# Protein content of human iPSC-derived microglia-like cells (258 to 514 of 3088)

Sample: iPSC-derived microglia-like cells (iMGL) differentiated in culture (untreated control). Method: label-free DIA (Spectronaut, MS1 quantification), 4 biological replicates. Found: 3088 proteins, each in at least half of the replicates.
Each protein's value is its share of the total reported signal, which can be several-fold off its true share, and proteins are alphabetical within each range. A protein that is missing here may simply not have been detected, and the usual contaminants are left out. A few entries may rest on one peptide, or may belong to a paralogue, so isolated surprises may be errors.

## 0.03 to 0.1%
3-ketoacyl-CoA thiolase, mitochondrial (ACAA2); Medium-chain specific acyl-CoA dehydrogenase, mitochondrial (ACADM); Acetyl-CoA acetyltransferase, cytosolic (ACAT2); Acyl-coenzyme A thioesterase 13 (ACOT13); Acyl-coenzyme A thioesterase 9, mitochondrial (ACOT9); Lysosomal acid phosphatase (ACP2); Alpha-actinin-4 (ACTN4); Alpha-centractin (ACTR1A); Adenosine deaminase (ADA); Apoptosis-inducing factor 1, mitochondrial (AIFM1); Adenylate kinase 2, mitochondrial (AK2); Aldehyde dehydrogenase, mitochondrial (ALDH2); AMP deaminase 3 (AMPD3); Annexin A7 (ANXA7); AP-1 complex subunit beta-1 (AP1B1); AP-2 complex subunit mu (AP2M1).
AP-2 complex subunit sigma (AP2S1); Adipocyte plasma membrane-associated protein (APMAP); Coatomer subunit delta (ARCN1); ADP-ribosylation factor 4 (ARF4); ADP-ribosylation factor 6 (ARF6); Rho GTPase-activating protein 4 (ARHGAP4); ADP-ribosylation factor-like protein 8A (ARL8A); ADP-ribosylation factor-like protein 8B (ARL8B); ATP synthase F(1) complex subunit gamma, mitochondrial (ATP5F1C); ATP synthase F(1) complex subunit delta, mitochondrial (ATP5F1D); ATP synthase F(0) complex subunit e, mitochondrial (ATP5ME); ATP synthase peripheral stalk subunit b, mitochondrial (ATP5PB); ATP synthase peripheral stalk subunit d, mitochondrial (ATP5PD); V-type proton ATPase subunit B, brain isoform (ATP6V1B2); V-type proton ATPase subunit C 1 (ATP6V1C1); Bcl-2-associated transcription factor 1 (BCLAF1).
Flavin reductase (NADPH) (BLVRB); Calmodulin-1 (CALM1/CALM2/CALM3); Calpain small subunit 1 (CAPNS1); F-actin-capping protein subunit alpha-1 (CAPZA1); Caspase-1 (CASP1); T-complex protein 1 subunit beta (CCT2); T-complex protein 1 subunit gamma (CCT3); T-complex protein 1 subunit delta (CCT4); T-complex protein 1 subunit epsilon (CCT5); T-complex protein 1 subunit eta (CCT7); Scavenger receptor cysteine-rich type 1 protein M130 (CD163); CD44 antigen (CD44); Charged multivesicular body protein 1b (CHMP1B); Procollagen galactosyltransferase 1 (COLGALT1); Coatomer subunit alpha (COPA); Coatomer subunit beta (COPB1).
Coronin-1C (CORO1C); Cytochrome c oxidase subunit 4 isoform 1, mitochondrial (COX4I1); Cytochrome c oxidase subunit 6C (COX6C); Cytochrome c oxidase subunit 7A2, mitochondrial (COX7A2); Exportin-2 (CSE1L); Tyrosine-protein kinase CSK (CSK); NADH-cytochrome b5 reductase 1 (CYB5R1); NADH-cytochrome b5 reductase 3 (CYB5R3); Cytochrome c (CYCS); Cytoplasmic FMR1-interacting protein 1 (CYFIP1); CYFIP-related Rac1 interactor B (CYRIB); Drebrin-like protein (DBNL); Dolichyl-diphosphooligosaccharide--protein glycosyltransferase 48 kDa subunit (DDOST); D-dopachrome decarboxylase (DDT); Probable ATP-dependent RNA helicase DDX17 (DDX17); Spliceosome RNA helicase DDX39B (DDX39B).
ATP-dependent RNA helicase DDX3X (DDX3X); 2,4-dienoyl-CoA reductase [(3E)-enoyl-CoA-producing], mitochondrial (DECR1); Dihydrolipoyllysine-residue succinyltransferase component of 2-oxoglutarate dehydrogenase complex, mitochondrial (DLST); Dynamin-2 (DNM2); Cytoplasmic dynein 1 heavy chain 1 (DYNC1H1); EF-hand domain-containing protein D2 (EFHD2); EH domain-containing protein 1 (EHD1); EH domain-containing protein 4 (EHD4); ERO1-like protein alpha (ERO1A); Persulfide dioxygenase ETHE1, mitochondrial (ETHE1); Coagulation factor XIII A chain (F13A1); High affinity immunoglobulin epsilon receptor subunit gamma (FCER1G); IgGFc-binding protein (FCGBP); Farnesyl pyrophosphate synthase (FDPS); Fumarate hydratase, mitochondrial (FH); Peptidyl-prolyl cis-trans isomerase FKBP1A (FKBP1A).
Peptidyl-prolyl cis-trans isomerase FKBP2 (FKBP2); Filamin-C (FLNC); Plasma alpha-L-fucosidase (FUCA2); UDP-glucose 4-epimerase (GALE); Galactose mutarotase (GALM); Lysosomal acid glucosylceramidase (GBA1); ATPase GET3 (GET3); Gamma-glutamyl hydrolase (GGH); Beta-galactosidase (GLB1); Glutamine synthetase (GLUL); Glia maturation factor gamma (GMFG); Guanine nucleotide-binding protein G(I)/G(S)/G(T) subunit beta-1 (GNB1); N-acetylglucosamine-6-sulfatase (GNS); Glycerol-3-phosphate dehydrogenase, mitochondrial (GPD2); Histone H1.10 (H1-10); Histone H1.5 (H1-5).
Histone H2A type 1-B/E (H2AC4/H2AZ1/H2AC11/…); Histone H4 (H4C1); Hydroxyacyl-coenzyme A dehydrogenase, mitochondrial (HADH); Tyrosine-protein kinase HCK (HCK); Heterogeneous nuclear ribonucleoprotein A3 (HNRNPA3); Heterogeneous nuclear ribonucleoprotein H (HNRNPH1); Heterogeneous nuclear ribonucleoprotein M (HNRNPM); Heterogeneous nuclear ribonucleoprotein R (HNRNPR); Heterogeneous nuclear ribonucleoprotein U (HNRNPU); Hypoxanthine-guanine phosphoribosyltransferase (HPRT1); Heat shock 70 kDa protein 1A (HSPA1A/HSPA1B); Heat shock 70 kDa protein 4 (HSPA4); MICOS complex subunit MIC60 (IMMT); Integrin beta-2 (ITGB2); Kinesin-like protein KIF2A (KIF2A); Lysosome-associated membrane glycoprotein 1 (LAMP1).
Lysosome-associated membrane glycoprotein 2 (LAMP2); Ragulator complex protein LAMTOR1 (LAMTOR1); Lamin-B1 (LMNB1); Lysophosphatidylcholine acyltransferase 2 (LPCAT2); Leukocyte-specific transcript 1 protein (LST1); Amine oxidase [flavin-containing] A (MAOA); Mitogen-activated protein kinase 1 (MAPK1); S-adenosylmethionine synthase isoform type-2 (MAT2A); Mannose-P-dolichol utilization defect 1 protein (MPDU1); Macrophage mannose receptor 1 (MRC1); ATP synthase F(0) complex subunit a (MT-ATP6); Mitochondrial carrier homolog 2 (MTCH2); C-1-tetrahydrofolate synthase, cytoplasmic (MTHFD1); Myosin-14 (MYH14); Myosin light polypeptide 6 (MYL6); Unconventional myosin-If (MYO1F).
Alpha-N-acetylgalactosaminidase (NAGA); N-acetylneuraminate-9-phosphate synthase (NANS); Nucleosome assembly protein 1-like 4 (NAP1L4); Alpha-soluble NSF attachment protein (NAPA); Asparagine--tRNA ligase, cytoplasmic (NARS1); Neutral cholesterol ester hydrolase 1 (NCEH1); Neutrophil cytosol factor 2 (NCF2); Nck-associated protein 1-like (NCKAP1L); NAD(P) transhydrogenase, mitochondrial (NNT); Puromycin-sensitive aminopeptidase (NPEPPS); Vesicle-fusing ATPase (NSF); Osteoclast-stimulating factor 1 (OSTF1); Ubiquitin thioesterase OTUB1 (OTUB1); Proliferation-associated protein 2G4 (PA2G4); Polyadenylate-binding protein 1 (PABPC1); Parkinson disease protein 7 (PARK7).
Poly(rC)-binding protein 1 (PCBP1); Poly(rC)-binding protein 2 (PCBP2); Protein disulfide-isomerase A4 (PDIA4); Protein disulfide-isomerase A6 (PDIA6); Pyridoxal kinase (PDXK); Xaa-Pro dipeptidase (PEPD); ATP-dependent 6-phosphofructokinase, liver type (PFKL); 6-phosphogluconolactonase (PGLS); Phosphopentomutase (PGM2); 1-phosphatidylinositol 4,5-bisphosphate phosphodiesterase eta-1 (PLCH1); 5'-3' exonuclease PLD3 (PLD3); Pleckstrin homology domain-containing family O member 2 (PLEKHO2); Perilipin-3 (PLIN3); Plastin-3 (PLS3); Purine nucleoside phosphorylase (PNP); DNA polymerase subunit gamma-1 (POLG).
Peptidyl-prolyl cis-trans isomerase F, mitochondrial (PPIF); Peptidyl-prolyl cis-trans isomerase-like 3 (PPIL3); Serine/threonine-protein phosphatase PP1-alpha catalytic subunit (PPP1CA); Peroxiredoxin-4 (PRDX4); Peroxiredoxin-5, mitochondrial (PRDX5); cAMP-dependent protein kinase type I-alpha regulatory subunit (PRKAR1A); Protein kinase C delta type (PRKCD); Glucosidase 2 subunit beta (PRKCSH); Proteasome subunit alpha type-1 (PSMA1); Proteasome subunit alpha type-3 (PSMA3); Proteasome subunit alpha type-4 (PSMA4); Proteasome subunit alpha type-6 (PSMA6); Proteasome subunit beta type-6 (PSMB6); 26S proteasome regulatory subunit 7 (PSMC2); 26S proteasome non-ATPase regulatory subunit 3 (PSMD3); Prostaglandin E synthase 3 (PTGES3).
Receptor-type tyrosine-protein phosphatase C (PTPRC); Apoptosis-associated speck-like protein containing a CARD (PYCARD); Glycogen phosphorylase, liver form (PYGL); Ras-related protein Rab-13 (RAB13); Ras-related protein Rab-14 (RAB14); Ras-related protein Rab-32 (RAB32); Rab3 GTPase-activating protein non-catalytic subunit (RAB3GAP2); Ras-related C3 botulinum toxin substrate 1 (RAC1); Transcription factor p65 (RELA); Rho-related GTP-binding protein RhoG (RHOG); Mitochondrial Rho GTPase 2 (RHOT2); Ribonuclease inhibitor (RNH1); Large ribosomal subunit protein uL16 (RPL10); Large ribosomal subunit protein uL5 (RPL11); Large ribosomal subunit protein eL14 (RPL14); Large ribosomal subunit protein eL15 (RPL15).
Large ribosomal subunit protein uL22 (RPL17); Large ribosomal subunit protein eL18 (RPL18); Large ribosomal subunit protein eL22 (RPL22); Large ribosomal subunit protein eL27 (RPL27); Large ribosomal subunit protein uL15 (RPL27A); Large ribosomal subunit protein uL3 (RPL3); Large ribosomal subunit protein eL36 (RPL36); Large ribosomal subunit protein uL4 (RPL4); Large ribosomal subunit protein eL6 (RPL6); Large ribosomal subunit protein uL30 (RPL7); Large ribosomal subunit protein uL10 (RPLP0/RPLP0P6); Dolichyl-diphosphooligosaccharide--protein glycosyltransferase subunit 1 (RPN1); Small ribosomal subunit protein uS17 (RPS11); Small ribosomal subunit protein uS15 (RPS13); Small ribosomal subunit protein uS8 (RPS15A); Small ribosomal subunit protein uS9 (RPS16).
Small ribosomal subunit protein eS19 (RPS19); Small ribosomal subunit protein uS5 (RPS2); Small ribosomal subunit protein eS25 (RPS25); Small ribosomal subunit protein eS1 (RPS3A); Protein S100-A6 (S100A6); Protein S100-A9 (S100A9); Secretory carrier-associated membrane protein 2 (SCAMP2); Lysosome membrane protein 2 (SCARB2); Retinoid-inducible serine carboxypeptidase (SCPEP1); Signal peptidase complex catalytic subunit SEC11A (SEC11A); Serpin B6 (SERPINB6); Serpin B8 (SERPINB8); Protein SET (SET); Sideroflexin-3 (SFXN3); SH3 domain-binding glutamic acid-rich-like protein 3 (SH3BGRL3); Mitochondrial 2-oxoglutarate/malate carrier protein (SLC25A11).
ADP/ATP translocase 2 (SLC25A5); Spermine synthase (SMS); Sorting nexin-12 (SNX12); Sorting nexin-2 (SNX2); Sorting nexin-6 (SNX6); Serine/arginine-rich splicing factor 1 (SRSF1); Serine/arginine-rich splicing factor 2 (SRSF2/SRSF8); Signal transducer and activator of transcription 1-alpha/beta (STAT1); Stomatin (STOM); Synaptogyrin-2 (SYNGR2); Transgelin-2 (TAGLN2); Threonine--tRNA ligase 1, cytoplasmic (TARS1); Thromboxane-A synthase (TBXAS1); T-complex protein 1 subunit alpha (TCP1); Protein-glutamine gamma-glutamyltransferase 2 (TGM2); Transmembrane emp24 domain-containing protein 9 (TMED9).
Voltage-gated monoatomic cation channel TMEM109 (TMEM109); Thymosin beta-4 (TMSB4X); Testis-specific serine/threonine-protein kinase 4 (TSSK4); Putative tetratricopeptide repeat protein 41 (TTC41P); Twinfilin-2 (TWF2); Ubiquitin-conjugating enzyme E2 variant 2 (UBE2V2); UTP--glucose-1-phosphate uridylyltransferase (UGP2); Cytochrome b-c1 complex subunit 9 (UQCR10); Cytochrome b-c1 complex subunit 2, mitochondrial (UQCRC2); Ubiquitin carboxyl-terminal hydrolase 14 (USP14); Vasodilator-stimulated phosphoprotein (VASP); Non-selective voltage-gated ion channel VDAC3 (VDAC3); Vacuolar protein sorting-associated protein 26A (VPS26A); V-set and immunoglobulin domain-containing protein 4 (VSIG4); X-ray repair cross-complementing protein 5 (XRCC5); 14-3-3 protein eta (YWHAH).
14-3-3 protein theta (YWHAQ).